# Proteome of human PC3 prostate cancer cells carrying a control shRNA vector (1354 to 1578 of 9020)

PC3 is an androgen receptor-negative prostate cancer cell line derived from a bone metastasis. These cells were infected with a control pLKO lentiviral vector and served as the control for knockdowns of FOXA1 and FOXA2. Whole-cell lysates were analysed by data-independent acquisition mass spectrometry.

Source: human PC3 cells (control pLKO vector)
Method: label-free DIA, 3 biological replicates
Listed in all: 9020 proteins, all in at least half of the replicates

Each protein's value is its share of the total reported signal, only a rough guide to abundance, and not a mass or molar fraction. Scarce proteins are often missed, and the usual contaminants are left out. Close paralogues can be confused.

| rank | gene | name | abundance (ppm) |
| --- | --- | --- | --- |
| 1354 | RPRD1B | Regulation of nuclear pre-mRNA domain-containing protein 1B | 150 |
| 1355 | PSMF1 | Proteasome inhibitor PI31 subunit | 150 |
| 1356 | LIMS1 | LIM and senescent cell antigen-like-containing domain protein 1 | 150 |
| 1357 | CCDC6 | Coiled-coil domain-containing protein 6 | 150 |
| 1358 | CSDE1 | Cold shock domain-containing protein E1 | 150 |
| 1359 | CHD4 | Chromodomain-helicase-DNA-binding protein 4 | 150 |
| 1360 | LRRC40 | Leucine-rich repeat-containing protein 40 | 150 |
| 1361 | ARFGAP1 | ADP-ribosylation factor GTPase-activating protein 1 | 150 |
| 1362 | NPLOC4 | Nuclear protein localization protein 4 homolog | 150 |
| 1363 | RAD23A | UV excision repair protein RAD23 homolog A | 150 |
| 1364 | DHX30 | ATP-dependent RNA helicase DHX30 | 150 |
| 1365 | TBCD | Tubulin-specific chaperone D | 150 |
| 1366 | NOSIP | Nitric oxide synthase-interacting protein | 150 |
| 1367 | MSI2 | RNA-binding protein Musashi homolog 2 | 150 |
| 1368 | ARPC1A | Actin-related protein 2/3 complex subunit 1A | 150 |
| 1369 | PSMG3 | Proteasome assembly chaperone 3 | 150 |
| 1370 | SF3A3 | Splicing factor 3A subunit 3 | 150 |
| 1371 | NENF | Neudesin | 150 |
| 1372 | NAA25 | N-alpha-acetyltransferase 25, NatB auxiliary subunit | 150 |
| 1373 | MTHFD2 | Bifunctional methylenetetrahydrofolate dehydrogenase/cyclohydrolase, mitochondrial | 150 |
| 1374 | PAPSS2 | Bifunctional 3'-phosphoadenosine 5'-phosphosulfate synthase 2 | 150 |
| 1375 | WDR75 | WD repeat-containing protein 75 | 150 |
| 1376 | GALE | UDP-glucose 4-epimerase | 150 |
| 1377 | PXN | Paxillin | 150 |
| 1378 | TOP2B | DNA topoisomerase 2-beta | 150 |
| 1379 | DNAJA3 | DnaJ homolog subfamily A member 3, mitochondrial | 150 |
| 1380 | OXCT1 | Succinyl-CoA:3-ketoacid coenzyme A transferase 1, mitochondrial | 150 |
| 1381 | CBR3 | Carbonyl reductase [NADPH] 3 | 150 |
| 1382 | MAT2B | Methionine adenosyltransferase 2 subunit beta | 150 |
| 1383 | IL1B | Interleukin-1 beta | 150 |
| 1384 | PIGS | GPI-anchor transamidase component PIGS | 150 |
| 1385 | SLC25A24 | Mitochondrial adenyl nucleotide antiporter SLC25A24 | 150 |
| 1386 | CIRBP | Cold-inducible RNA-binding protein | 150 |
| 1387 | DCTD | Deoxycytidylate deaminase | 150 |
| 1388 | PPP2R2A | Serine/threonine-protein phosphatase 2A 55 kDa regulatory subunit B alpha isoform | 150 |
| 1389 | SKP1 | S-phase kinase-associated protein 1 | 150 |
| 1390 | SUCLG2 | Succinate--CoA ligase [GDP-forming] subunit beta, mitochondrial | 150 |
| 1391 | CD63 | CD63 antigen | 150 |
| 1392 | OPA1 | Dynamin-like GTPase OPA1, mitochondrial | 150 |
| 1393 | UBXN1 | UBX domain-containing protein 1 | 150 |
| 1394 | PRRC1 | Protein PRRC1 | 150 |
| 1395 | DYNLRB1 | Dynein light chain roadblock-type 1 | 150 |
| 1396 | TATDN1 | Deoxyribonuclease TATDN1 | 140 |
| 1397 | ANP32E | Acidic leucine-rich nuclear phosphoprotein 32 family member E | 140 |
| 1398 | QKI | KH domain-containing RNA-binding protein QKI | 140 |
| 1399 | DNASE2 | Deoxyribonuclease-2-alpha | 140 |
| 1400 | RNMT | mRNA cap guanine-N(7) methyltransferase | 140 |
| 1401 | TOMM20 | Mitochondrial import receptor subunit TOM20 homolog | 140 |
| 1402 | DNAAF5 | Dynein axonemal assembly factor 5 | 140 |
| 1403 | GAPVD1 | GTPase-activating protein and VPS9 domain-containing protein 1 | 140 |
| 1404 | PPP4C | Serine/threonine-protein phosphatase 4 catalytic subunit | 140 |
| 1405 | RELA | Transcription factor p65 | 140 |
| 1406 | RAB10 | Ras-related protein Rab-10 | 140 |
| 1407 | PAPSS1 | Bifunctional 3'-phosphoadenosine 5'-phosphosulfate synthase 1 | 140 |
| 1408 | PRPSAP2 | Phosphoribosyl pyrophosphate synthase-associated protein 2 | 140 |
| 1409 | CD320 | CD320 antigen | 140 |
| 1410 | PDHX | Pyruvate dehydrogenase protein X component, mitochondrial | 140 |
| 1411 | BTF3 | Transcription factor BTF3 | 140 |
| 1412 | SLC1A5 | Neutral amino acid transporter B(0) | 140 |
| 1413 | PPP4R2 | Serine/threonine-protein phosphatase 4 regulatory subunit 2 | 140 |
| 1414 | ATG7 | Ubiquitin-like modifier-activating enzyme ATG7 | 140 |
| 1415 | XPOT | Exportin-T | 140 |
| 1416 | POGLUT3 | Protein O-glucosyltransferase 3 | 140 |
| 1417 | USP7 | Ubiquitin carboxyl-terminal hydrolase 7 | 140 |
| 1418 | RAD21 | Double-strand-break repair protein rad21 homolog | 140 |
| 1419 | DUT | Deoxyuridine 5'-triphosphate nucleotidohydrolase, mitochondrial | 140 |
| 1420 | KRAS | GTPase KRas | 140 |
| 1421 | NDUFAF2 | NADH dehydrogenase [ubiquinone] 1 alpha subcomplex assembly factor 2 | 140 |
| 1422 | ASNS | Asparagine synthetase [glutamine-hydrolyzing] | 140 |
| 1423 | HSD17B10 | 3-hydroxyacyl-CoA dehydrogenase type-2 | 140 |
| 1424 | MRPL40 | Large ribosomal subunit protein mL40 | 140 |
| 1425 | ICAM1 | Intercellular adhesion molecule 1 | 140 |
| 1426 | CPSF7 | Cleavage and polyadenylation specificity factor subunit 7 | 140 |
| 1427 | CHMP2B | Charged multivesicular body protein 2b | 140 |
| 1428 | DNPEP | Aspartyl aminopeptidase | 140 |
| 1429 | NIPSNAP1 | Protein NipSnap homolog 1 | 140 |
| 1430 | TRA2A | Transformer-2 protein homolog alpha | 140 |
| 1431 | CELF1 | CUGBP Elav-like family member 1 | 140 |
| 1432 | AHCYL1 | S-adenosylhomocysteine hydrolase-like protein 1 | 140 |
| 1433 | HMOX2 | Heme oxygenase 2 | 140 |
| 1434 | SMARCA5 | SWI/SNF-related matrix-associated actin-dependent regulator of chromatin subfamily A member 5 | 140 |
| 1435 | LARP1 | La-related protein 1 | 140 |
| 1436 | DNAJB11 | DnaJ homolog subfamily B member 11 | 140 |
| 1437 | ECI1 | Enoyl-CoA delta isomerase 1, mitochondrial | 140 |
| 1438 | DNAJC11 | DnaJ homolog subfamily C member 11 | 140 |
| 1439 | RSU1 | Ras suppressor protein 1 | 140 |
| 1440 | NHERF1 | Na(+)/H(+) exchange regulatory cofactor NHE-RF1 | 140 |
| 1441 | IDH3B | Isocitrate dehydrogenase [NAD] subunit beta, mitochondrial | 140 |
| 1442 | UBE2K | Ubiquitin-conjugating enzyme E2 K | 140 |
| 1443 | CSK | Tyrosine-protein kinase CSK | 140 |
| 1444 | MARCKSL1 | MARCKS-related protein | 140 |
| 1445 | MCM4 | DNA replication licensing factor MCM4 | 140 |
| 1446 | ACTL6A | Actin-like protein 6A | 140 |
| 1447 | DDX27 | Probable ATP-dependent RNA helicase DDX27 | 140 |
| 1448 | CCDC124 | Coiled-coil domain-containing protein 124 | 140 |
| 1449 | PDE12 | 2',5'-phosphodiesterase 12 | 140 |
| 1450 | MT1X | Metallothionein-1X | 140 |
| 1451 | EIF1 | Eukaryotic translation initiation factor 1 | 140 |
| 1452 | LRRFIP1 | Leucine-rich repeat flightless-interacting protein 1 | 140 |
| 1453 | TXNDC12 | Thioredoxin domain-containing protein 12 | 140 |
| 1454 | PPP3R1 | Calcineurin subunit B type 1 | 140 |
| 1455 | LDLR | Low-density lipoprotein receptor | 140 |
| 1456 | BCLAF1 | Bcl-2-associated transcription factor 1 | 140 |
| 1457 | COX7C | Cytochrome c oxidase subunit 7C, mitochondrial | 140 |
| 1458 | ZRANB2 | Zinc finger Ran-binding domain-containing protein 2 | 140 |
| 1459 | SCFD1 | Sec1 family domain-containing protein 1 | 140 |
| 1460 | STUB1 | E3 ubiquitin-protein ligase CHIP | 140 |
| 1461 | EIF3H | Eukaryotic translation initiation factor 3 subunit H | 140 |
| 1462 | MRPS6 | Small ribosomal subunit protein bS6m | 140 |
| 1463 | TMCO1 | Calcium load-activated calcium channel | 140 |
| 1464 | COPS2 | COP9 signalosome complex subunit 2 | 140 |
| 1465 | PBDC1 | Protein PBDC1 | 140 |
| 1466 | WBP2 | WW domain-binding protein 2 | 140 |
| 1467 | DDX23 | Probable ATP-dependent RNA helicase DDX23 | 140 |
| 1468 | FLII | Protein flightless-1 homolog | 140 |
| 1469 | PRKCA | Protein kinase C alpha type | 140 |
| 1470 | HBS1L | HBS1-like protein | 140 |
| 1471 | EXOC2 | Exocyst complex component 2 | 140 |
| 1472 | DPP9 | Dipeptidyl peptidase 9 | 140 |
| 1473 | SAR1B | Small COPII coat GTPase SAR1B | 140 |
| 1474 | RBBP5 | Retinoblastoma-binding protein 5 | 140 |
| 1475 | HCFC1 | Host cell factor 1 | 130 |
| 1476 | EMD | Emerin | 130 |
| 1477 | UBL4A | Ubiquitin-like protein 4A | 130 |
| 1478 | ARL8B | ADP-ribosylation factor-like protein 8B | 130 |
| 1479 | RPL35 | Large ribosomal subunit protein uL29 | 130 |
| 1480 | PLCB3 | 1-phosphatidylinositol 4,5-bisphosphate phosphodiesterase beta-3 | 130 |
| 1481 | TIMM9 | Mitochondrial import inner membrane translocase subunit Tim9 | 130 |
| 1482 | VAPB | Vesicle-associated membrane protein-associated protein B/C | 130 |
| 1483 | EIF2B3 | Translation initiation factor eIF2B subunit gamma | 130 |
| 1484 | HNRNPUL1 | Heterogeneous nuclear ribonucleoprotein U-like protein 1 | 130 |
| 1485 | NHLRC2 | NHL repeat-containing protein 2 | 130 |
| 1486 | AGFG1 | Arf-GAP domain and FG repeat-containing protein 1 | 130 |
| 1487 | RMDN1 | Regulator of microtubule dynamics protein 1 | 130 |
| 1488 | VTA1 | Vacuolar protein sorting-associated protein VTA1 homolog | 130 |
| 1489 | GNS | N-acetylglucosamine-6-sulfatase | 130 |
| 1490 | MGST3 | Glutathione S-transferase 3, mitochondrial | 130 |
| 1491 | RAMAC | RNA guanine-N7 methyltransferase activating subunit | 130 |
| 1492 | RAB1A | Ras-related protein Rab-1A | 130 |
| 1493 | ENOPH1 | Enolase-phosphatase E1 | 130 |
| 1494 | CMSS1 | Protein CMSS1 | 130 |
| 1495 | EDF1 | Endothelial differentiation-related factor 1 | 130 |
| 1496 | PLOD3 | Multifunctional procollagen lysine hydroxylase and glycosyltransferase LH3 | 130 |
| 1497 | OSBP | Oxysterol-binding protein 1 | 130 |
| 1498 | SAE1 | SUMO-activating enzyme subunit 1 | 130 |
| 1499 | MCAM | Cell surface glycoprotein MUC18 | 130 |
| 1500 | PDLIM4 | PDZ and LIM domain protein 4 | 130 |
| 1501 | CD9 | CD9 antigen | 130 |
| 1502 | RAB2A | Ras-related protein Rab-2A | 130 |
| 1503 | PHF5A | PHD finger-like domain-containing protein 5A | 130 |
| 1504 | ATP5ME | ATP synthase F(0) complex subunit e, mitochondrial | 130 |
| 1505 | PCBD1 | Pterin-4-alpha-carbinolamine dehydratase | 130 |
| 1506 | GTF2F1 | General transcription factor IIF subunit 1 | 130 |
| 1507 | P3H1 | Prolyl 3-hydroxylase 1 | 130 |
| 1508 | DCTN1 | Dynactin subunit 1 | 130 |
| 1509 | BUD31 | Protein BUD31 homolog | 130 |
| 1510 | RRM2B | Ribonucleoside-diphosphate reductase subunit M2 B | 130 |
| 1511 | QTRT2 | Queuine tRNA-ribosyltransferase accessory subunit 2 | 130 |
| 1512 | TEX264 | Testis-expressed protein 264 | 130 |
| 1513 | TP53BP1 | TP53-binding protein 1 | 130 |
| 1514 | EMC3 | ER membrane protein complex subunit 3 | 130 |
| 1515 | HERC4 | Probable E3 ubiquitin-protein ligase HERC4 | 130 |
| 1516 | DRG2 | Developmentally-regulated GTP-binding protein 2 | 130 |
| 1517 | EPHX1 | Epoxide hydrolase 1 | 130 |
| 1518 | SMARCC2 | SWI/SNF complex subunit SMARCC2 | 130 |
| 1519 | ATP5F1C | ATP synthase F(1) complex subunit gamma, mitochondrial | 130 |
| 1520 | ITM2C | Integral membrane protein 2C | 130 |
| 1521 | XPO5 | Exportin-5 | 130 |
| 1522 | DDX50 | ATP-dependent RNA helicase DDX50 | 130 |
| 1523 | CCDC50 | Coiled-coil domain-containing protein 50 | 130 |
| 1524 | ACACA | Acetyl-CoA carboxylase 1 | 130 |
| 1525 | DKC1 | H/ACA ribonucleoprotein complex subunit DKC1 | 130 |
| 1526 | LAMTOR1 | Ragulator complex protein LAMTOR1 | 130 |
| 1527 | DARS2 | Aspartate--tRNA ligase, mitochondrial | 130 |
| 1528 | FAM136A | Protein FAM136A | 130 |
| 1529 | BCAM | Basal cell adhesion molecule | 130 |
| 1530 | ERLIN2 | Erlin-2 | 130 |
| 1531 | PPP3CB | Serine/threonine-protein phosphatase 2B catalytic subunit beta isoform | 130 |
| 1532 | CLTB | Clathrin light chain B | 130 |
| 1533 | NDUFS1 | NADH-ubiquinone oxidoreductase 75 kDa subunit, mitochondrial | 130 |
| 1534 | MCM6 | DNA replication licensing factor MCM6 | 130 |
| 1535 | KPNA3 | Importin subunit alpha-4 | 130 |
| 1536 | PLPBP | Pyridoxal phosphate homeostasis protein | 130 |
| 1537 | RBMS2 | RNA-binding motif, single-stranded-interacting protein 2 | 130 |
| 1538 | TMED8 | Protein TMED8 | 130 |
| 1539 | UNC119B | Protein unc-119 homolog B | 130 |
| 1540 | RRM2 | Ribonucleoside-diphosphate reductase subunit M2 | 130 |
| 1541 | RBM25 | RNA-binding protein 25 | 130 |
| 1542 | UBFD1 | Ubiquitin domain-containing protein UBFD1 | 130 |
| 1543 | CTSB | Cathepsin B | 130 |
| 1544 | PTPN11 | Tyrosine-protein phosphatase non-receptor type 11 | 130 |
| 1545 | NIP7 | 60S ribosome subunit biogenesis protein NIP7 homolog | 130 |
| 1546 | POP1 | Ribonucleases P/MRP protein subunit POP1 | 130 |
| 1547 | METAP1 | Methionine aminopeptidase 1 | 130 |
| 1548 | TMEM126A | Transmembrane protein 126A | 130 |
| 1549 | PMPCB | Mitochondrial-processing peptidase subunit beta | 130 |
| 1550 | SRPRA | Signal recognition particle receptor subunit alpha | 130 |
| 1551 | GEMIN5 | Gem-associated protein 5 | 130 |
| 1552 | CRTAP | Cartilage-associated protein | 130 |
| 1553 | NDUFB9 | NADH dehydrogenase [ubiquinone] 1 beta subcomplex subunit 9 | 130 |
| 1554 | NPC1 | NPC intracellular cholesterol transporter 1 | 130 |
| 1555 | YARS2 | Tyrosine--tRNA ligase, mitochondrial | 130 |
| 1556 | AP3B1 | AP-3 complex subunit beta-1 | 130 |
| 1557 | MOSPD2 | Motile sperm domain-containing protein 2 | 130 |
| 1558 | LANCL1 | Glutathione S-transferase LANCL1 | 130 |
| 1559 | SUGT1 | Protein SGT1 homolog | 130 |
| 1560 | NIF3L1 | NIF3-like protein 1 | 130 |
| 1561 | TRMT1 | tRNA (guanine(26)-N(2))-dimethyltransferase | 130 |
| 1562 | FTH1 | Ferritin heavy chain | 130 |
| 1563 | DENR | Density-regulated protein | 130 |
| 1564 | GTF2I | General transcription factor II-I | 130 |
| 1565 | PIGU | GPI-anchor transamidase component PIGU | 130 |
| 1566 | MSMO1 | Methylsterol monooxygenase 1 | 130 |
| 1567 | AK3 | GTP:AMP phosphotransferase AK3, mitochondrial | 130 |
| 1568 | TRAPPC3 | Trafficking protein particle complex subunit 3 | 130 |
| 1569 | DCUN1D1 | DCN1-like protein 1 | 120 |
| 1570 | PTPN1 | Tyrosine-protein phosphatase non-receptor type 1 | 120 |
| 1571 | TRIP13 | Pachytene checkpoint protein 2 homolog | 120 |
| 1572 | IRF2BPL | Probable E3 ubiquitin-protein ligase IRF2BPL | 120 |
| 1573 | POLR1C | DNA-directed RNA polymerases I and III subunit RPAC1 | 120 |
| 1574 | SRSF2 | Serine/arginine-rich splicing factor 2 | 120 |
| 1575 | PYCR3 | Pyrroline-5-carboxylate reductase 3 | 120 |
| 1576 | ILVBL | 2-hydroxyacyl-CoA lyase 2 | 120 |
| 1577 | EPB41L1 | Band 4.1-like protein 1 | 120 |
| 1578 | UBL5 | Ubiquitin-like protein 5 | 120 |